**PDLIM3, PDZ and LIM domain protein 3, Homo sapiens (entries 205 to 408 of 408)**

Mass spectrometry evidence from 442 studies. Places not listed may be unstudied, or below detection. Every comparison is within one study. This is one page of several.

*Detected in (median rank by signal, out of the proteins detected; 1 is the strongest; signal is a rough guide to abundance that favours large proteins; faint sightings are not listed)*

• ERα-CALUX cells  no. 3100 of 4700 (1 study)
• embryoid bodies  no. 4400 of 9000 (1 study)
• choroid plexus organoids  no. 3700 of 6300 (1 study)
• prostate cancer organoids  no. 3900 of 7100 (1 study)
• iPSC-derived midbrain dopaminergic neurons  no. 3800 of 6800 (2 studies, 3700 to 3900)
• perirhinal cortex  no. 3300 of 4900 (1 study)
• cortical organoids  no. 3300 of 4900 (3 studies, 1000 to 4200)
• umbilical vein endothelial cells  no. 3700 of 6300 (2 studies, 3700 to 3800)
• H1299 cells  no. 3700 of 5900 (2 studies, 2300 to 5000)
• bone marrow mesenchymal stem cells  no. 4000 of 7100 (1 study)
• QBI-293 cells  no. 4000 of 7000 (1 study)
• Flp-In 293 cells  no. 4200 of 7700 (1 study)
• MIA PaCa-2 cells  no. 3800 of 6100 (2 studies, 3300 to 4300)
• MDA-MB-231 cells  no. 3700 of 5700 (5 studies, 2600 to 4500)
• SW620 cells  no. 4400 of 7900 (1 study)
• CA1 region of hippocampus  no. 3600 of 5300 (1 study)
• brain  no. 3500 of 5100 (1 study)
• U251 cells  no. 3700 of 5400 (1 study)
• bone marrow mesenchymal stromal cells  no. 3800 of 5800 (1 study)
• neural progenitor cells  no. 4300 of 7300 (3 studies, 2700 to 5200)
• HEK293T cells (Homo sapiens with Severe acute respiratory syndrome coronavirus 2)  no. 3700 of 5200 (1 study)
• liver sinusoidal endothelial cells  no. 4200 of 6800 (1 study)
• Huh7 cells (Homo sapiens with Severe acute respiratory syndrome coronavirus 2)  no. 4400 of 7600 (1 study)
• U2OS cells  no. 4400 of 7300 (4 studies, 410 to 4500)
• SUM159PT cells  no. 4200 of 6800 (2 studies, 4100 to 4400)
• differentiated neural progenitor cells  no. 3900 of 5900 (1 study)
• MCF7 cells  no. 4400 of 7300 (2 studies, 4200 to 4600)
• GSC456 glioblastoma stem cells  no. 4300 of 7000 (1 study)
• kidney tubular epithelial cells  no. 5000 of 9200 (1 study)
• LX-2 cells  no. 4400 of 7300 (2 studies, 4300 to 4600)
• medulloblastoma tumor  no. 4800 of 8300 (1 study)
• liver spheroids  no. 4100 of 5900 (1 study)
• induced pluripotent stem cells  no. 5000 of 8800 (2 studies, 4800 to 5200)
• HCT116 cells  no. 4900 of 8300 (7 studies, 3000 to 7300)
• foreskin fibroblasts  no. 5200 of 9000 (1 study)
• KCNR cells  no. 5200 of 8700 (1 study)
• SW480 cells  no. 5100 of 8200 (2 studies, 4900 to 5200)
• Flp-In T-REx 293 cells  no. 5200 of 8300 (1 study)
• embryonic stem cells  no. 5700 of 9300 (2 studies, 4900 to 6600)
• HepG2 cells  no. 5400 of 8200 (3 studies, 5000 to 5500)
• NCI-H660 cells  no. 6200 of 9500 (1 study)
• SK-MEL-28 cells  no. 7100 of 11000 (1 study)

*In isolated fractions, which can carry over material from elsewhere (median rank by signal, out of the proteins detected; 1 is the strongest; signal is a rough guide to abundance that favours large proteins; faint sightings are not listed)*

• myotubes, culture medium  no. 120 of 2500 (1 study)
• aorta, heparin cation exchange peak  no. 160 of 1900 (1 study)
• skeletal muscle, mitochondria-enriched fraction  no. 130 of 1100 (1 study)
• aorta, whole extract  no. 160 of 1200 (1 study)
• stomach, ultrafiltrate below 10 kDa  no. 200 of 1700 (1 study)
• aorta, anion exchange late peak  no. 290 of 1200 (1 study)
• aorta, anion exchange early peak  no. 320 of 1200 (1 study)
• HEK293F cells, cytoplasm  no. 1100 of 5700 (1 study)
• neuroblastoma xenograft, plasma membrane  no. 970 of 3300 (1 study)
• retina, lysis buffer extract  no. 1200 of 4400 (1 study)

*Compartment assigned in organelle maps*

• cytosol  U2OS cells, HEK293 cells, SGBS preadipocytes
• actin cytoskeleton, cytosol  HEK293 cells

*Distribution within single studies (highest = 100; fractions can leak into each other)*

• soft tissue cancer cell lines 100, autonomic ganglia cancer cell lines 58, thyroid cancer cells 51, central nervous system cancer cell lines 44, down to biliary tract cancer cell lines 5
• HCC70 cells 100, HCC1569 cells 82, BT-549 cells 41, LCC2 cells 36, down to MCF7 cells 21
• SUM149PT cells 100, HCC1419 cells 72, HCC1143 cells 42, BT-20 cells 35, down to MCF7 cells 20
• HCC2157 cells 100, BT-549 cells 36, MDA-MB-453 cells 26, HCC1937 cells 26, down to MDA-MB-468 cells 22
• hepatic stellate cells 100, liver sinusoidal endothelial cells 6, Kupffer cells 1
• G-361 cells 100, SK-MEL-1 cells 83, A375 cells 78, SK-MEL-3 cells 41, down to RPMI-7951 cells 33
• iPSC-derived endothelial cells 100, HUVEC 6, induced pluripotent stem cells 2
• HuH-1 cells 100, Huh7 cells 40, SNU-387 cells 21, HepG2 cells 10, down to PH5CH hepatocytes 1
• LPS141 cells 100, SK-MEL-2 cells 89, SK-MEL-147 cells 86, NCI-H2030 cells 8
• HuH-1 cells 100, Huh7 cells 40, SNU-387 cells 21, HepG2 cells 10, down to PH5CH cells 1
• pancreatic stellate cells 100
• gastric tumor stroma 100, gastric tumor tissue immune cells 9
• fractions of aorta: whole extract 100, anion exchange early peak 36, anion exchange late peak 32
• fractions of aorta: heparin cation exchange peak 100, whole extract 91, anion exchange late peak 22

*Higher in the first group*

• human BT-549 breast cancer cells vs human MCF-10A breast epithelial cells | BT-549 triple-negative breast cancer cells vs non-tumorigenic MCF-10A cells | 2.4× (n=9)
• colorectal carcinoma tissue vs colorectal adenoma tissue | colorectal cancer vs adenoma | 1.5× (n=30)
• cultured human cells | covalent PIN1 inhibitor CL41 vs DMSO | 1.4× (n=2)
• cultured human cells | covalent PIN1 inhibitor CL71 vs DMSO | 1.9× (n=2)
• cultured human cells | covalent PIN1 inhibitor CL74 vs DMSO | 1.5× (n=2)
• esophageal biopsies from humans | Barrett's esophagus vs normal esophagus | 2.1× (n=5)
• patient-derived GNS166 glioma stem cells cultured as adherent neural stem cell cultures | 5 µM FRB44 vs untreated | 2.9× (n=4)
• patient-derived GNS166 glioma stem cells cultured as adherent neural stem cell cultures | 5 µM FRB56 vs untreated | 2.9× (n=4)
• human GSC456 glioblastoma stem cells | YRDC knockdown vs control knockdown, both in high threonine medium | 1.9× (n=4)
• human HCCLM3 hepatocellular carcinoma cells | TGFB1 (10 ng/mL, 48 h) vs untreated | 6.1× (n=3)
• human HCT116 colon cancer cells | 20 µM berberine vs DMSO control | 2.5× (n=3, technical repeats)
• human HEK293 cells | ATP5F1B knockout vs wild type | 3.1× (n=3)
• human HEK293T cells | DMAC1 knockout vs wild type | 1.6× (n=3)
• human HEK293T cells | NDUFA8 knockout vs wild type | 1.6× (n=3)
• human HT29 colorectal cancer cells | PHD2 and GSTP1 double knockout vs control | 1.7× (n=3)
• proliferative early-passage human IMR90 lung fibroblasts | serum starvation (0.01% FBS, 1 day) vs complete medium | 1.7× (n=3)
• induced hepatocytes differentiated from human iPSCs in culture vs human induced pluripotent stem cells | induced hepatocytes vs iPSCs, both control | 4.9× (n=5)
• H9 human embryonic stem cells differentiating into induced neurons by NGN2 induction | day 1 vs day 0 of neuronal differentiation | 2.5× (n=2)
• H9 human embryonic stem cells differentiating into induced neurons by NGN2 induction | day 2 vs day 0 of neuronal differentiation | 3.3× (n=2)
• H9 human embryonic stem cells differentiating into induced neurons by NGN2 induction | day 4 vs day 0 of neuronal differentiation | 5.5× (n=2)
• H9 human embryonic stem cells differentiating into induced neurons by NGN2 induction | day 6 vs day 0 of neuronal differentiation | 20× (n=2); this study has 3 more such comparisons
• human iPSC-derived cells carrying doxycycline-inducible NGN2, cultured feeder-free | day 7 of neuronal induction vs undifferentiated iPSCs | quantified only in Day 7 neurons (n=3)
• human induced pluripotent stem cells 201B7 vs human dermal fibroblasts HDF1388 in culture | iPSC 201B7 vs parental dermal fibroblasts | quantified only in iPSC (n=3)
• decellularized extracellular matrix deposited by iPSC-derived cardiac fibroblasts | pro-fibrotic conditions (no bFGF, higher seeding density) vs control (bFGF) | 6.3× (n=3)
• human iPSC-derived cardiomyocytes | day 60 vs day 5 of maturation, wild type | 70× (n=3)
• human iPSC-derived cardiomyocytes | day 60 vs day 5 of maturation, cTnC D65A mutant | 83× (n=3)
• human iPSC-derived endothelial cells vs human induced pluripotent stem cells | iPSC-derived endothelial cells (day 21) vs undifferentiated iPSCs | 57× (n=3)
• human KOLF2.1J iPSCs differentiated into neurons in culture | day 3 of neuronal differentiation vs undifferentiated iPSCs | 2× (n=5)
• human KOLF2.1J iPSCs differentiated into neurons in culture | day 7 of neuronal differentiation vs undifferentiated iPSCs | 6× (n=5)
• human KOLF2.1J iPSCs differentiated into neurons in culture | day 10 of neuronal differentiation vs undifferentiated iPSCs | 6.7× (n=5)
• human KOLF2.1J iPSCs differentiated into neurons in culture | day 14 of neuronal differentiation vs undifferentiated iPSCs | 3.1× (n=5); this study has 2 more such comparisons
• human NGN3-inducible iPSC-derived neurons (NGN3m line) differentiated in culture | day 5 vs day 0 of doxycycline-induced NGN3 differentiation | quantified only in Day 5 (n=3)
• human NGN3-inducible iPSC-derived neurons (NGN3m line) differentiated in culture | day 5 vs day 3 of doxycycline-induced NGN3 differentiation | 20× (n=3)
• human Ff-I01 iPSCs differentiated into hepatocyte-like cells in 2D culture | day 4 of differentiation vs day 0 iPSCs | 2.4× (n=2)
• human Ff-I01 iPSCs differentiated into hepatocyte-like cells in 2D culture | day 7 of differentiation vs day 0 iPSCs | 1.8× (n=3)
• human Ff-I01 iPSCs differentiated into hepatocyte-like cells in 2D culture | day 9 of differentiation vs day 0 iPSCs | 1.6× (n=3)
• immortalized human KM155C25 skeletal muscle satellite cells | differentiation day 1 (24 h) vs proliferating myoblasts (day -1) | 1.3× (n=3)
• immortalized human KM155C25 skeletal muscle satellite cells | differentiation day 2 (48 h) vs proliferating myoblasts (day -1) | 1.6× (n=3)
• immortalized human KM155C25 skeletal muscle satellite cells | differentiation day 3 (72 h) vs proliferating myoblasts (day -1) | 2.2× (n=3)
• immortalized human KM155C25 skeletal muscle satellite cells | differentiation day 4 (96 h) vs proliferating myoblasts (day -1) | 3× (n=3)
• left ventricular myocardium of human hearts | HFrEF without right ventricular dysfunction vs non-failing donor hearts | 3.6× (n=10)
• left ventricular myocardium of human hearts | HFrEF with right ventricular dysfunction vs non-failing donor hearts | 3.2× (n=10)
• liver tissue from patients with hepatocellular carcinoma | hepatocellular carcinoma tumor vs adjacent non-tumor tissue | 3× (n=124)
• formalin-fixed paraffin-embedded liver tissue from patients with hepatocellular carcinoma | lymphocyte-rich hepatocellular carcinoma vs adjacent normal tissue | 2.7× (n=13)
• RIPA-soluble protein fraction of human liver tissue | severe alcohol-related hepatitis vs alcohol-related cirrhosis | 1.7× (n=12)
• lung tissue biopsies from adult patients | idiopathic pulmonary fibrosis vs control | 2.1× (n=11)
• human MO3.13 oligodendroglial cell line | PMA (96 h) vs untreated | 6.3× (n=3)
• human MO3.13 oligodendroglial cell line | PMA vs untreated | 4.1× (n=3)
• primary human myotubes differentiated in culture from skeletal muscle myoblasts in serum-free medium | IGF1 supplementation vs none, day 5 of differentiation | 1.6× (n=4)
• primary human myotubes differentiated in culture from skeletal muscle myoblasts in serum-free medium | IGF1 supplementation vs none, day 9 of differentiation | 1.8× (n=4)
• primary human myotubes differentiated in culture from skeletal muscle myoblasts in serum-free medium | IGF1 supplementation vs none, day 10 of differentiation | 2× (n=4)
• primary human myotubes differentiated in culture from skeletal muscle myoblasts in serum-free medium | day 10 vs day 1 of differentiation, without IGF1 | 2.6× (n=4)
• primary human myotubes differentiated in culture from skeletal muscle myoblasts in serum-free medium | day 10 vs day 1 of differentiation, with IGF1 | 3.9× (n=4)
• formalin-fixed paraffin-embedded pancreas tissue from people | pancreatoblastoma vs normal | 3.5× (n=9)
• formalin-fixed paraffin-embedded pancreas tissue from people | pancreatic ductal adenocarcinoma vs normal | 15× (n=9)
• human ReNcell neural stem cells differentiated into neurons | day 3 vs day 0 of neuronal induction, 2D culture | 1.6× (n=2)
• human ReNcell neural stem cells differentiated into neurons | day 8 vs day 0 of neuronal induction, 2D culture | 4.5× (n=2)
• human ReNcell neural stem cells differentiated into neurons | day 18 vs day 0 of neuronal induction, 2D culture | 6.2× (n=2)
• human ReNcell neural stem cells differentiated into neurons | day 3 vs day 0 of neuronal induction, 3D culture | 1.5× (n=2)
• human ReNcell neural stem cells differentiated into neurons | day 8 vs day 0 of neuronal induction, 3D culture | 1.7× (n=2)
• right ventricular myocardium of human hearts | HFrEF without right ventricular dysfunction vs non-failing donor hearts | 2.1× (n=10)
• right ventricular myocardium of human hearts | HFrEF with right ventricular dysfunction vs non-failing donor hearts | 2.6× (n=10)
• human SH-SY5Y neuroblastoma cells | heterozygous USP7 knockout vs wild type, undifferentiated | 2× (n=3)
• human SH-SY5Y neuroblastoma cells | FT671 vs DMSO, undifferentiated | 4.3× (n=3)
• human SH-SY5Y neuroblastoma cells | retinoic acid in 10% FBS for 6 days vs undifferentiated | 2.1× (n=3)
• human SH-SY5Y neuroblastoma cells | differentiation for 10 days vs undifferentiated, wild type | 2.1× (n=3)
• human SKOV3-IP1 ovarian cancer cells | 500 nM decitabine vs untreated | 3.5× (n=3)
• formalin-fixed paraffin-embedded soft tissue sarcoma tumours from patients | leiomyosarcoma vs undifferentiated pleomorphic sarcoma | 5.4× (n=10)
• human SW620 colorectal adenocarcinoma cells vs human SW480 colorectal adenocarcinoma cells | SW620 vs SW480 cells | 1.8× (n=3)
• post-mortem middle temporal lobe grey matter from human donors | early-onset Alzheimer's disease vs age-matched cognitively unimpaired younger controls | 2.2× (n=11)
• post-mortem middle temporal lobe grey matter from human donors | late-onset Alzheimer's disease vs age-matched cognitively unimpaired older controls | 1.6× (n=31)
• formalin-fixed paraffin-embedded testis biopsies from men with azoospermia | Sertoli cell only syndrome vs obstructive azoospermia with normal spermatogenesis | 1.5× (n=9)
• human U251 glioblastoma cells under continuous temozolomide treatment | temozolomide for 3 days vs untreated | 1.6× (n=5)
• human WERI-RB1 retinoblastoma cells | etoposide-resistant WERI-ETOR vs parental WERI-RB1 | 3.1× (n=5)

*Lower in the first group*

• BRAF-inhibitor-resistant human A375R melanoma cells selected with PLX4032 vs human A375 melanoma cells | BRAF-inhibitor-resistant A375R vs parental A375, both DMSO-treated | 1.6× (n=4)
• adrenal gland tissue from children | adrenocortical tumour vs normal adrenal tissue | 3.7× (n=32)
• human ASC/TERT1 adipose-derived mesenchymal stem cells carrying an empty vector | osteogenic induction for 14 days vs growth medium (day 0), mock control cells | 5× (n=3)
• human ASC/TERT1 adipose-derived mesenchymal stem cells carrying a control shRNA vector | osteogenic induction for 14 days vs growth medium (day 0), control shRNA cells | 3.2× (n=3)
• colon tissue from colorectal cancer patients | colorectal cancer tumor vs adjacent normal tissue | 1.7× (n=45)
• cortical neurons differentiated from human induced pluripotent stem cells vs neural progenitor cells differentiated from human induced pluripotent stem cells | neurons vs neural progenitor cells | quantified only in NPC (n=6)
• adipocytes differentiated in culture from stromal vascular fraction cells of human subcutaneous adipose tissue | rosiglitazone vs solvent control | 7.2× (n=7)
• left ventricular heart tissue of humans | Barth syndrome vs non-failing donors | 2.6× (n=13)
• human HEK293T cells | MG132 vs DMSO in complete medium | 1.6× (n=4)
• human HEK293T cells | MG132 vs DMSO in cysteine-free medium | 1.6× (n=4)
• human HepG2 cells | PRMT6 knockout vs wild type | 1.6× (n=3)
• human HMC3 microglial cells | Torin2 (24 h) vs DMSO | 2.2× (n=3)
• human HMC3 microglia cells | PLD3 knockout vs wild type | 2× (n=3)
• human Huh7 cells | 10 µM DUBTAC A1 (48 h) vs DMSO | 1.5× (n=3)
• NP-40-soluble fraction of human IMR90 lung fibroblasts | replicative senescent vs proliferative | 2.4× (n=4)
• NP-40-soluble fraction of human IMR90 lung fibroblasts | replicative senescent vs proliferative, both ATP-supplemented | 2.5× (n=4)
• human IMR90 lung fibroblasts | replicative senescent vs proliferative cells | 2.4× (n=4)
• human IMR90 lung fibroblasts | replicative senescence vs proliferative cells | 1.9× (n=4)
• human IMR90 lung fibroblasts | replicative senescence vs proliferative | 2.1× (n=4)
• human IMR90 lung fibroblasts | replicative senescence vs proliferative, both treated with 8 uM Bortezomib for 4 h | 2.3× (n=4)
• infrarenal abdominal aorta tissue from human adults | aneurysm tissue without thrombus vs control aorta | 20× (n=5)
• human induced pluripotent stem cells differentiated into keratinocytes in culture | day 17 of differentiation vs day 0 | 2.5× (n=5)
• human induced pluripotent stem cells differentiated into keratinocytes in culture | passage 0 vs day 17 of differentiation | 2.6× (n=5)
• human K029A melanoma cells | chronic BRAF-inhibitor resistant vs parental, both DMSO-treated | 3.6× (n=3)
• iPSC-derived kidney organoids at day 25 of differentiation | hypoxia (1% O2, 48 h) then 5-day normoxic recovery vs normoxia at day 25 | 2.8× (n=4)
• fresh-frozen tumour tissue from patients with liver or bile duct cancers | hepatocellular carcinoma vs intrahepatic cholangiocarcinoma on normal liver | 3.4× (n=6)
• human MCF7 breast cancer cells | long-term estrogen-deprived (LTED) vs parental, both serum-starved and unstimulated | quantified only in parental 0 min (n=3)
• human MCF7 breast cancer cells | tamoxifen-resistant (TAMR) vs parental, both serum-starved and unstimulated | quantified only in parental 0 min (n=3)
• human MCF7 breast cancer cells | long-term estrogen-deprived (LTED) cells in their own estrogen-free medium vs parental cells in normal medium | quantified only in parental (n=3)
• human MCF7 breast cancer cells | tamoxifen-resistant (TAMR) cells with 4-hydroxytamoxifen vs parental cells in normal medium | quantified only in parental (n=3)
• human MCF7 breast cancer cells | long-term estrogen deprivation vs parental regular medium | 13× (n=3)
• human MDA-MB-231 breast cancer cells | palbociclib (7 days) vs DMSO, in serum-containing medium | 1.9× (n=2)
• human MDA-MB-231 breast cancer cells | palbociclib (7 days) vs DMSO, serum-free medium for the last 24 h | 2.1× (n=3)
• human MDA-MB-231 triple-negative breast cancer cells | radioresistant vs parental (radiosensitive) | 2× (n=3)
• human OV231 ovarian cancer cells | wheldone (1 µM, 24 h) vs DMSO | 1.8× (n=3)
• pancreatic cells differentiated in vitro from human embryonic stem cell line HUES8 | day 59 duct-like organoids vs day 13 pancreatic progenitors | 1.9× (n=3)
• human RPE1 cells arrested in G1 with palbociclib | palbociclib alone (enlarged) vs palbociclib plus Torin1 for 6 days | 3.8× (n=3)
• human RPE1 cells arrested in G1 with palbociclib | enlarged cells vs contact-inhibited cells, both in palbociclib for 6 days | 6.3× (n=3)
• human SH-SY5Y neuroblastoma cells | differentiated vs undifferentiated, wild type | 3.1× (n=3)
• full-thickness skin biopsies from leg wounds of healthy older adults | 2 days after wounding vs 1 day after wounding | 1.4× (n=14)
• full-thickness skin biopsies from leg wounds of healthy older adults | 7 days after wounding vs 1 day after wounding | 1.6× (n=14)
• human SK-N-BE2 neuroblastoma cells | VZV infection (48 h) vs uninfected | 1.6× (n=12)
• chromatin fraction of human U2OS cells | H2O2 (60 min) vs untreated | quantified only in untreated (n=4)
• human WaGa Merkel cell carcinoma cells | TA shRNA knockdown vs no knockdown, both with doxycycline for 9 days | 1.8× (n=3)

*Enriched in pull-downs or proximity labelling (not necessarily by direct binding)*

• streptavidin pull-downs of biotinylated proteins from human HEK-293T cells transduced with lentiviral constructs | TurboID::SQSTM1 pull-down vs TurboID alone | 42× (n=4)

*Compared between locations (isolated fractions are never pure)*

• guanidine-HCl extracts of thoracic aortic aneurysm tissue from patients | anion exchange late peak vs protein extract | 3.4× lower (n=3)
• guanidine-HCl extracts of thoracic aortic aneurysm tissue from patients | anion exchange early peak vs protein extract | 2.6× lower (n=3)
• Homo sapiens | blood outgrowth endothelial cells vs umbilical vein endothelial cells, both untreated | 4.8× higher (n=3)
• laser-microdissected epithelial cells from human fallopian tube lesions and high-grade serous carcinoma | FOXJ1-positive vs FOXJ1-negative epithelium | 2.6× higher (n=25)
• Homo sapiens | fibroblastic focus vs adjacent alveoli | 4.8× higher (n=6)
• Homo sapiens HEK293F cells | nuclear fraction vs cytoplasmic fraction | 2.2× lower (n=4)
• Homo sapiens | hepatic stellate cells vs hepatocytes | quantified only in Stellate cells (n=3)
• Homo sapiens | HUVECs vs iPSCs | 3.5× higher (n=3)
• Homo sapiens | hiPS cells vs HEK293 cells, both carrying inducible KRAB-dCas9 | 19× lower (n=3)
• laser-microdissected formalin-fixed paraffin-embedded lung sections from people with idiopathic pulmonary fibrosis | blood vessels vs alveoli | 39× higher (n=3)
• Homo sapiens | hSYN1::dTomato+ neurons vs SOX2::EGFP+ progenitors at day 60 | 3.1× lower (n=3)
• Homo sapiens | hSYN1::dTomato+ neurons vs SOX2::EGFP+ progenitors at day 90 | 2.7× lower (n=3)
• Homo sapiens | hSYN1::dTomato+ neurons vs SOX2::EGFP+ progenitors at day 120 | 1.7× lower (n=3)
• Homo sapiens | islets vs exocrine tissue, non-pregnant | 2.8× lower (n=6)
• Homo sapiens | stroma vs tumor epithelium | 9.9× higher (n=15)
• Homo sapiens | tumor cell compartment vs stroma compartment, primary tumor | 10× lower (n=12)

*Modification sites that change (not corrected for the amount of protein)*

• S89 phosphorylation (Q53GG5): human ML-1 cells | 10% serum (10 min) vs untreated | 18× higher (n=4)